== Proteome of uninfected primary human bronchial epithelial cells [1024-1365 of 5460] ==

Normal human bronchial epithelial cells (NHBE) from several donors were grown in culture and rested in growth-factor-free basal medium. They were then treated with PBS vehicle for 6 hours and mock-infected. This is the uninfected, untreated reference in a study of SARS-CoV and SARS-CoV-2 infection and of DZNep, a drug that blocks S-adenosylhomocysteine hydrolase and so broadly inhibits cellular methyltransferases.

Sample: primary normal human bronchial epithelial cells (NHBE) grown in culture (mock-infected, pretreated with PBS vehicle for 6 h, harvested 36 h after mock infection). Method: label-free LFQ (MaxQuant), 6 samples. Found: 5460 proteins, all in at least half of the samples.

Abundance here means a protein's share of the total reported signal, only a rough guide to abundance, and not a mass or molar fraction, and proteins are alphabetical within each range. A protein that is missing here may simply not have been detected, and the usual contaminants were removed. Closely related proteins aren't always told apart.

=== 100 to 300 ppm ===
ACAA1 (3-ketoacyl-CoA thiolase, peroxisomal) [P09110]
ACO1 (Cytoplasmic aconitate hydratase) [P21399]
AKR1C3 (Aldo-keto reductase family 1 member C3) [P42330]
ALDH4A1 (Delta-1-pyrroline-5-carboxylate dehydrogenase, mitochondrial) [P30038]
ANP32B (Acidic leucine-rich nuclear phosphoprotein 32 family member B) [Q92688]
AP2A2 (AP-2 complex subunit alpha-2) [O94973]
AP3B1 (AP-3 complex subunit beta-1) [O00203]
AP3D1 (AP-3 complex subunit delta-1) [O14617]
APEH (Acylamino-acid-releasing enzyme) [P13798]
ARHGDIB (Rho GDP-dissociation inhibitor 2) [P52566]
ASCC3 (Activating signal cointegrator 1 complex subunit 3) [Q8N3C0]
ATP2B4 (Plasma membrane calcium-transporting ATPase 4) [P23634]
ATP6V1E1 (V-type proton ATPase subunit E 1) [P36543]
ATXN2L (Ataxin-2-like protein) [Q8WWM7]
BAIAP2L1 (BAR/IMD domain-containing adapter protein 2-like 1) [Q9UHR4]
BCAR1 (Breast cancer anti-estrogen resistance protein 1) [P56945]
BLMH (Bleomycin hydrolase) [Q13867]
BLVRA (Biliverdin reductase A) [P53004]
BOLA2 (BolA-like protein 2) [Q9H3K6]
BPGM (Bisphosphoglycerate mutase) [P07738]
CAB39L (Calcium-binding protein 39-like) [Q9H9S4]
CAV2 (Caveolin-2) [P51636]
CCAR1 (Cell division cycle and apoptosis regulator protein 1) [Q8IX12]
CCAR2 (Cell cycle and apoptosis regulator protein 2) [Q8N163]
CCDC124 (Coiled-coil domain-containing protein 124) [Q96CT7]
CD2AP (CD2-associated protein) [Q9Y5K6]
CDA (Cytidine deaminase) [P32320]
CDC42BPB (Serine/threonine-protein kinase MRCK beta) [Q9Y5S2]
CHMP4B (Charged multivesicular body protein 4b) [Q9H444]
CHORDC1 (Cysteine and histidine-rich domain-containing protein 1) [Q9UHD1]
CNOT9 (CCR4-NOT transcription complex subunit 9) [Q92600]
COLGALT1 (Procollagen galactosyltransferase 1) [Q8NBJ5]
COPS4 (COP9 signalosome complex subunit 4) [Q9BT78]
COX5A (Cytochrome c oxidase subunit 5A, mitochondrial) [P20674]
CPOX (Oxygen-dependent coproporphyrinogen-III oxidase, mitochondrial) [P36551]
CRK (Adapter molecule crk) [P46108]
CYRIB (CYFIP-related Rac1 interactor B) [Q9NUQ9]
DECR1 (2,4-dienoyl-CoA reductase [(3E)-enoyl-CoA-producing], mitochondrial) [Q16698]
DLST (Dihydrolipoyllysine-residue succinyltransferase component of 2-oxoglutarate dehydrogenase complex, mitochondrial) [P36957]
DNAJC3 (DnaJ homolog subfamily C member 3) [Q13217]
DYNC1LI1 (Cytoplasmic dynein 1 light intermediate chain 1) [Q9Y6G9]
EIF3H (Eukaryotic translation initiation factor 3 subunit H) [O15372]
EIF3K (Eukaryotic translation initiation factor 3 subunit K) [Q9UBQ5]
ENSA (Alpha-endosulfine) [O43768]
EPHA2 (Ephrin type-A receptor 2) [P29317]
ESYT2 (Extended synaptotagmin-2) [A0FGR8]
EWSR1 (RNA-binding protein EWS) [Q01844]
FKBP9 (Peptidyl-prolyl cis-trans isomerase FKBP9) [O95302]
FXR1 (RNA-binding protein FXR1) [P51114]
GLRX (Glutaredoxin-1) [P35754]
GMPS (GMP synthase [glutamine-hydrolyzing]) [P49915]
GNG12 (Guanine nucleotide-binding protein G(I)/G(S)/G(O) subunit gamma-12) [Q9UBI6]
GOLGA3 (Golgin subfamily A member 3) [Q08378]
GPRC5A (Retinoic acid-induced protein 3) [Q8NFJ5]
GRB2 (Growth factor receptor-bound protein 2) [P62993]
GSS (Glutathione synthetase) [P48637]
GSTK1 (Glutathione S-transferase kappa 1) [Q9Y2Q3]
H2AZ2/H2AZ1 (Histone H2A.V) [Q71UI9]
HERC4 (Probable E3 ubiquitin-protein ligase HERC4) [Q5GLZ8]
HNRNPH3 (Heterogeneous nuclear ribonucleoprotein H3) [P31942]
HSD17B10 (3-hydroxyacyl-CoA dehydrogenase type-2) [Q99714]
HSPE1 (10 kDa heat shock protein, mitochondrial) [P61604]
IDH2 (Isocitrate dehydrogenase [NADP], mitochondrial) [P48735]
IDH3A (Isocitrate dehydrogenase [NAD] subunit alpha, mitochondrial) [P50213]
IFI16 (Gamma-interferon-inducible protein 16) [Q16666]
IFITM3 (Interferon-induced transmembrane protein 3) [Q01628]
IKBIP (Inhibitor of nuclear factor kappa-B kinase-interacting protein) [Q70UQ0]
INPP4B (Inositol polyphosphate 4-phosphatase type II) [O15327]
KLC2 (Kinesin light chain 2) [Q9H0B6]
LMNB1 (Lamin-B1) [P20700]
MAN2B1 (Lysosomal alpha-mannosidase) [O00754]
MAP2K2 (Dual specificity mitogen-activated protein kinase kinase 2) [P36507]
MAPK14 (Mitogen-activated protein kinase 14) [Q16539]
MAVS (Mitochondrial antiviral-signaling protein) [Q7Z434]
ME1 (NADP-dependent malic enzyme) [P48163]
MFGE8 (Lactadherin) [Q08431]
MGLL (Monoglyceride lipase) [Q99685]
MYO1E (Unconventional myosin-Ie) [Q12965]
NAA10 (N-alpha-acetyltransferase 10) [P41227]
NACA (Nascent polypeptide-associated complex subunit alpha) [Q13765]
NANS (N-acetylneuraminate-9-phosphate synthase) [Q9NR45]
NAP1L1 (Nucleosome assembly protein 1-like 1) [P55209]
NAPA (Alpha-soluble NSF attachment protein) [P54920]
NDUFS1 (NADH-ubiquinone oxidoreductase 75 kDa subunit, mitochondrial) [P28331]
NDUFS2 (NADH dehydrogenase [ubiquinone] iron-sulfur protein 2, mitochondrial) [O75306]
NMT1 (Glycylpeptide N-tetradecanoyltransferase 1) [P30419]
NPC1 (NPC intracellular cholesterol transporter 1) [O15118]
NPLOC4 (Nuclear protein localization protein 4 homolog) [Q8TAT6]
NQO1 (NAD(P)H dehydrogenase [quinone] 1) [P15559]
NSF (Vesicle-fusing ATPase) [P46459]
NUP93 (Nuclear pore complex protein Nup93) [Q8N1F7]
NXN (Nucleoredoxin) [Q6DKJ4]
OGA (Protein O-GlcNAcase) [O60502]
PABPC4 (Polyadenylate-binding protein 4) [Q13310]
PACSIN2 (Protein kinase C and casein kinase substrate in neurons protein 2) [Q9UNF0]
PALM2AKAP2 (PALM2-AKAP2 fusion protein) [Q9Y2D5]
PARP1 (Poly [ADP-ribose] polymerase 1) [P09874]
PCYOX1 (Prenylcysteine oxidase 1) [Q9UHG3]
PFAS (Phosphoribosylformylglycinamidine synthase) [O15067]
PGLS (6-phosphogluconolactonase) [O95336]
PHGDH (D-3-phosphoglycerate dehydrogenase) [O43175]
PHPT1 (14 kDa phosphohistidine phosphatase) [Q9NRX4]
PI3 (Elafin) [P19957]
PITPNB (Phosphatidylinositol transfer protein beta isoform) [P48739]
PMPCA (Mitochondrial-processing peptidase subunit alpha) [Q10713]
POFUT1 (GDP-fucose protein O-fucosyltransferase 1) [Q9H488]
PPP1R18 (Phostensin) [Q6NYC8]
PPP4R1 (Serine/threonine-protein phosphatase 4 regulatory subunit 1) [Q8TF05]
PRMT5 (Protein arginine N-methyltransferase 5) [O14744]
PRPF19 (Pre-mRNA-processing factor 19) [Q9UMS4]
PRPS2 (Ribose-phosphate pyrophosphokinase 2) [P11908]
PSMB6 (Proteasome subunit beta type-6) [P28072]
PSMD12 (26S proteasome non-ATPase regulatory subunit 12) [O00232]
PSMD4 (26S proteasome non-ATPase regulatory subunit 4) [P55036]
PSMD5 (26S proteasome non-ATPase regulatory subunit 5) [Q16401]
PSMD9 (26S proteasome non-ATPase regulatory subunit 9) [O00233]
PTMS (Parathymosin) [P20962]
PXDN (Peroxidasin homolog) [Q92626]
PYCARD (Apoptosis-associated speck-like protein containing a CARD) [Q9ULZ3]
RCC1 (Regulator of chromosome condensation) [P18754]
RPL29 (Large ribosomal subunit protein eL29) [P47914]
RPL35A (Large ribosomal subunit protein eL33) [P18077]
RPL36 (Large ribosomal subunit protein eL36) [Q9Y3U8]
RPL37A (Large ribosomal subunit protein eL43) [P61513]
RTKN (Rhotekin) [Q9BST9]
S100A13 (Protein S100-A13) [Q99584]
SDCBP (Syntenin-1) [O00560]
SEC14L2 (SEC14-like protein 2) [O76054]
SEC23IP (SEC23-interacting protein) [Q9Y6Y8]
SEPTIN4 (Septin-4) [O43236]
SF3A1 (Splicing factor 3A subunit 1) [Q15459]
SLC25A24 (Mitochondrial adenyl nucleotide antiporter SLC25A24) [Q6NUK1]
SLC25A3 (Solute carrier family 25 member 3) [Q00325]
SNRPD2 (Small nuclear ribonucleoprotein Sm D2) [P62316]
SNRPD3 (Small nuclear ribonucleoprotein Sm D3) [P62318]
SNX12 (Sorting nexin-12) [Q9UMY4]
SRM (Spermidine synthase) [P19623]
SRSF4 (Serine/arginine-rich splicing factor 4) [Q08170]
SSB (Lupus La protein) [P05455]
STAT1 (Signal transducer and activator of transcription 1-alpha/beta) [P42224]
STIM1 (Stromal interaction molecule 1) [Q13586]
STK24 (Serine/threonine-protein kinase 24) [Q9Y6E0]
STOM (Stomatin) [P27105]
STT3A (Dolichyl-diphosphooligosaccharide--protein glycosyltransferase subunit STT3A) [P46977]
TAF15 (TATA-binding protein-associated factor 2N) [Q92804]
TAGLN (Transgelin) [Q01995]
TARDBP (TAR DNA-binding protein 43) [Q13148]
TAX1BP3 (Tax1-binding protein 3) [O14907]
TBC1D2 (TBC1 domain family member 2A) [Q9BYX2]
TBCA (Tubulin-specific chaperone A) [O75347]
TBL1XR1 (F-box-like/WD repeat-containing protein TBL1XR1) [Q9BZK7]
TFRC (Transferrin receptor protein 1) [P02786]
TMBIM1 (Protein lifeguard 3) [Q969X1]
TMED7/TICAM2 (Transmembrane emp24 domain-containing protein 7) [Q9Y3B3]
TMPO (Lamina-associated polypeptide 2, isoforms beta/gamma) [P42167]
TOMM70 (Mitochondrial import receptor subunit TOM70) [O94826]
TOP1 (DNA topoisomerase 1) [P11387]
TPP1 (Tripeptidyl-peptidase 1) [O14773]
TPP2 (Tripeptidyl-peptidase 2) [P29144]
TRA2B (Transformer-2 protein homolog beta) [P62995]
TWF1 (Twinfilin-1) [Q12792]
UBE2K (Ubiquitin-conjugating enzyme E2 K) [P61086]
UGDH (UDP-glucose 6-dehydrogenase) [O60701]
UQCRFS1/UQCRFS1P1 (Cytochrome b-c1 complex subunit Rieske, mitochondrial) [P47985]
UROD (Uroporphyrinogen decarboxylase) [P06132]
USP7 (Ubiquitin carboxyl-terminal hydrolase 7) [Q93009]
WDR77 (Methylosome protein WDR77) [Q9BQA1]
YWHAH (14-3-3 protein eta) [Q04917]
ZC3HAV1 (Zinc finger CCCH-type antiviral protein 1) [Q7Z2W4]

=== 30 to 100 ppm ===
ABCF1 (ATP-binding cassette sub-family F member 1) [Q8NE71]
ACBD3 (Golgi resident protein GCP60) [Q9H3P7]
ACIN1 (Apoptotic chromatin condensation inducer in the nucleus) [Q9UKV3]
ACOT9 (Acyl-coenzyme A thioesterase 9, mitochondrial) [Q9Y305]
ACOX1 (Peroxisomal acyl-coenzyme A oxidase 1) [Q15067]
ACY1 (Aminoacylase-1) [Q03154]
ADAMTS1 (A disintegrin and metalloproteinase with thrombospondin motifs 1) [Q9UHI8]
AGFG1 (Arf-GAP domain and FG repeat-containing protein 1) [P52594]
AGK (Acylglycerol kinase, mitochondrial) [Q53H12]
AGL (Glycogen debranching enzyme) [P35573]
AGRN (Agrin) [O00468]
AK3 (GTP:AMP phosphotransferase AK3, mitochondrial) [Q9UIJ7]
AKAP12 (A-kinase anchor protein 12) [Q02952]
AKR7A2 (Aflatoxin B1 aldehyde reductase member 2) [O43488]
ALDH3A2 (Aldehyde dehydrogenase family 3 member A2) [P51648]
AP1G1 (AP-1 complex subunit gamma-1) [O43747]
ARF6 (ADP-ribosylation factor 6) [P62330]
ATOX1 (Copper transport protein ATOX1) [O00244]
ATP5PF (ATP synthase peripheral stalk subunit F6, mitochondrial) [P18859]
ATP6V0A1 (V-type proton ATPase 116 kDa subunit a 1) [Q93050]
BID (BH3-interacting domain death agonist) [P55957]
BUB3 (Mitotic checkpoint protein BUB3) [O43684]
CAT (Catalase) [P04040]
CDC42BPG (Serine/threonine-protein kinase MRCK gamma) [Q6DT37]
CIAPIN1 (Anamorsin) [Q6FI81]
CMAS (N-acylneuraminate cytidylyltransferase) [Q8NFW8]
CNPY2 (Protein canopy homolog 2) [Q9Y2B0]
COBLL1 (Cordon-bleu protein-like 1) [Q53SF7]
COPS2 (COP9 signalosome complex subunit 2) [P61201]
COPS6 (COP9 signalosome complex subunit 6) [Q7L5N1]
DDX19A (ATP-dependent RNA helicase DDX19A) [Q9NUU7]
DDX42 (ATP-dependent RNA helicase DDX42) [Q86XP3]
DHCR24 (Delta(24)-sterol reductase) [Q15392]
DHRS7 (Dehydrogenase/reductase SDR family member 7) [Q9Y394]
DNPEP (Aspartyl aminopeptidase) [Q9ULA0]
DPYSL3 (Dihydropyrimidinase-related protein 3) [Q14195]
DSG2 (Desmoglein-2) [Q14126]
ECPAS (Proteasome adapter and scaffold protein ECM29) [Q5VYK3]
EIF2A (Eukaryotic translation initiation factor 2A) [Q9BY44]
EIF3J (Eukaryotic translation initiation factor 3 subunit J) [O75822]
ERC1 (ELKS/Rab6-interacting/CAST family member 1) [Q8IUD2]
ETFB (Electron transfer flavoprotein subunit beta) [P38117]
EXOC1 (Exocyst complex component 1) [Q9NV70]
EXOC4 (Exocyst complex component 4) [Q96A65]
FAM114A1 (Protein NOXP20) [Q8IWE2]
FAM162A (Protein FAM162A) [Q96A26]
FAM25G/FAM25C/FAM25A (Protein FAM25G) [B3EWG6]
FAM83B (Protein FAM83B) [Q5T0W9]
FAM98A (Protein FAM98A) [Q8NCA5]
FBXO2 (F-box only protein 2) [Q9UK22]
FKBP10 (Peptidyl-prolyl cis-trans isomerase FKBP10) [Q96AY3]
GAA (Lysosomal alpha-glucosidase) [P10253]
GALE (UDP-glucose 4-epimerase) [Q14376]
GALNT2 (Polypeptide N-acetylgalactosaminyltransferase 2) [Q10471]
GCLC (Glutamate--cysteine ligase catalytic subunit) [P48506]
GET3 (ATPase GET3) [O43681]
GLB1 (Beta-galactosidase) [P16278]
GLOD4 (Glyoxalase domain-containing protein 4) [Q9HC38]
GLTP (Glycolipid transfer protein) [Q9NZD2]
GMPPA (Mannose-1-phosphate guanylyltransferase regulatory subunit alpha) [Q96IJ6]
GOLGA2 (Golgin subfamily A member 2) [Q08379]
GOLGA4 (Golgin subfamily A member 4) [Q13439]
GORASP2 (Golgi reassembly-stacking protein 2) [Q9H8Y8]
GSDME (Gasdermin-E) [O60443]
GSK3B (Glycogen synthase kinase-3 beta) [P49841]
HCFC1 (Host cell factor 1) [P51610]
HDAC1 (Histone deacetylase 1) [Q13547]
HIP1R (Huntingtin-interacting protein 1-related protein) [O75146]
HMGN2/HMGN3 (Non-histone chromosomal protein HMG-17) [P05204]
HOMER3 (Homer protein homolog 3) [Q9NSC5]
HTRA1 (Serine protease HTRA1) [Q92743]
IDH3B (Isocitrate dehydrogenase [NAD] subunit beta, mitochondrial) [O43837]
ILK (Scaffold protein ILK) [Q13418]
INF2 (Inverted formin-2) [Q27J81]
KPNA6/KPNA5 (Importin subunit alpha-7) [O60684]
LAMP2 (Lysosome-associated membrane glycoprotein 2) [P13473]
LAMTOR5 (Ragulator complex protein LAMTOR5) [O43504]
LIMS1 (LIM and senescent cell antigen-like-containing domain protein 1) [P48059]
LRP1 (Prolow-density lipoprotein receptor-related protein 1) [Q07954]
MARK2 (Serine/threonine-protein kinase MARK2) [Q7KZI7]
MAST4 (Microtubule-associated serine/threonine-protein kinase 4) [O15021]
MAT2B (Methionine adenosyltransferase 2 subunit beta) [Q9NZL9]
MCTS1 (Malignant T-cell-amplified sequence 1) [Q9ULC4]
MESD (LRP chaperone MESD) [Q14696]
MGST3 (Glutathione S-transferase 3, mitochondrial) [O14880]
MPST (3-mercaptopyruvate sulfurtransferase) [P25325]
MTDH (Protein LYRIC) [Q86UE4]
NAA50 (N-alpha-acetyltransferase 50) [Q9GZZ1]
NCLN (BOS complex subunit NCLN) [Q969V3]
NDUFA8 (NADH dehydrogenase [ubiquinone] 1 alpha subcomplex subunit 8) [P51970]
NIPSNAP1 (Protein NipSnap homolog 1) [Q9BPW8]
NIT2 (Omega-amidase NIT2) [Q9NQR4]
NPTN (Neuroplastin) [Q9Y639]
NRDC (Nardilysin) [O43847]
NUCB2 (Nucleobindin-2) [P80303]
NUDT5 (ADP-sugar pyrophosphatase) [Q9UKK9]
NUP214 (Nuclear pore complex protein Nup214) [P35658]
NUP98 (Nuclear pore complex protein Nup98-Nup96) [P52948]
OPA1 (Dynamin-like GTPase OPA1, mitochondrial) [O60313]
OSBP (Oxysterol-binding protein 1) [P22059]
OSBPL3 (Oxysterol-binding protein-related protein 3) [Q9H4L5]
PAICS (Bifunctional phosphoribosylaminoimidazole carboxylase/phosphoribosylaminoimidazole succinocarboxamide synthetase) [P22234]
PAPSS1 (Bifunctional 3'-phosphoadenosine 5'-phosphosulfate synthase 1) [O43252]
PARP4 (Protein mono-ADP-ribosyltransferase PARP4) [Q9UKK3]
PAWR (PRKC apoptosis WT1 regulator protein) [Q96IZ0]
PCNP (PEST proteolytic signal-containing nuclear protein) [Q8WW12]
PDCD6 (Programmed cell death protein 6) [O75340]
PDHA1 (Pyruvate dehydrogenase E1 component subunit alpha, somatic form, mitochondrial) [P08559]
PDIA5 (Protein disulfide-isomerase A5) [Q14554]
PGRMC1 (Membrane-associated progesterone receptor component 1) [O00264]
PITPNA (Phosphatidylinositol transfer protein alpha isoform) [Q00169]
PLEKHS1 (Pleckstrin homology domain-containing family S member 1) [Q5SXH7]
PLOD3 (Multifunctional procollagen lysine hydroxylase and glycosyltransferase LH3) [O60568]
PNPO (Pyridoxine-5'-phosphate oxidase) [Q9NVS9]
PPFIBP1 (Liprin-beta-1) [Q86W92]
PPP1R14B (Protein phosphatase 1 regulatory subunit 14B) [Q96C90]
PSMB4 (Proteasome subunit beta type-4) [P28070]
PSME4 (Proteasome activator complex subunit 4) [Q14997]
PTBP3 (Polypyrimidine tract-binding protein 3) [O95758]
PTGS2 (Prostaglandin G/H synthase 2) [P35354]
PUF60 (Poly(U)-binding-splicing factor PUF60) [Q9UHX1]
RAB18 (Ras-related protein Rab-18) [Q9NP72]
RAB21 (Ras-related protein Rab-21) [Q9UL25]
RAB3GAP2 (Rab3 GTPase-activating protein non-catalytic subunit) [Q9H2M9]
RAB5A (Ras-related protein Rab-5A) [P20339]
RAB5B (Ras-related protein Rab-5B) [P61020]
RABGGTA (Geranylgeranyl transferase type-2 subunit alpha) [Q92696]
RALY (RNA-binding protein Raly) [Q9UKM9]
RDH11 (Retinol dehydrogenase 11) [Q8TC12]
RELA (Transcription factor p65) [Q04206]
RER1 (Protein RER1) [O15258]
RPL18 (Large ribosomal subunit protein eL18) [Q07020]
RPL34 (Large ribosomal subunit protein eL34) [P49207]
RSU1 (Ras suppressor protein 1) [Q15404]
RTN3 (Reticulon-3) [O95197]
SAMD9 (Sterile alpha motif domain-containing protein 9) [Q5K651]
SCD (Stearoyl-CoA desaturase) [O00767]
SCFD1 (Sec1 family domain-containing protein 1) [Q8WVM8]
SEC23B (Protein transport protein Sec23B) [Q15437]
SEC24C (Protein transport protein Sec24C) [P53992]
SEPTIN10 (Septin-10) [Q9P0V9]
SF1 (Splicing factor 1) [Q15637]
SH3GLB2 (Endophilin-B2) [Q9NR46]
SLC16A1 (Monocarboxylate transporter 1) [P53985]
SLC25A6 (ADP/ATP translocase 3) [P12236]
SNRNP40 (U5 small nuclear ribonucleoprotein 40 kDa protein) [Q96DI7]
SNRPA (U1 small nuclear ribonucleoprotein A) [P09012]
SOWAHC (Ankyrin repeat domain-containing protein SOWAHC) [Q53LP3]
SPATS2L (SPATS2-like protein) [Q9NUQ6]
SPCS2 (Signal peptidase complex subunit 2) [Q15005]
SPINT1 (Kunitz-type protease inhibitor 1) [O43278]
SRP68 (Signal recognition particle subunit SRP68) [Q9UHB9]
SRP72 (Signal recognition particle subunit SRP72) [O76094]
SRP9 (Signal recognition particle 9 kDa protein) [P49458]
SRRT (Serrate RNA effector molecule homolog) [Q9BXP5]
STAT6 (Signal transducer and activator of transcription 6) [P42226]
SUCLG1 (Succinate--CoA ligase [ADP/GDP-forming] subunit alpha, mitochondrial) [P53597]
SUN2 (SUN domain-containing protein 2) [Q9UH99]
SYNE2 (Nesprin-2) [Q8WXH0]
TBCB (Tubulin-folding cofactor B) [Q99426]
THOP1 (Thimet oligopeptidase) [P52888]
TIPRL (TIP41-like protein) [O75663]
TMED9 (Transmembrane emp24 domain-containing protein 9) [Q9BVK6]
TNS4 (Tensin-4) [Q8IZW8]
TOM1 (Target of Myb1 membrane trafficking protein) [O60784]
TOMM40 (Mitochondrial import receptor subunit TOM40 homolog) [O96008]
TOR1AIP2 (Torsin-1A-interacting protein 2) [Q8NFQ8]
TPMT (Thiopurine S-methyltransferase) [P51580]
TRAP1 (Heat shock protein 75 kDa, mitochondrial) [Q12931]
UBE2V1 (Ubiquitin-conjugating enzyme E2 variant 1) [Q13404]
UBXN1 (UBX domain-containing protein 1) [Q04323]
UMPS (Uridine 5'-monophosphate synthase) [P11172]
VPS13D (Intermembrane lipid transfer protein VPS13D) [Q5THJ4]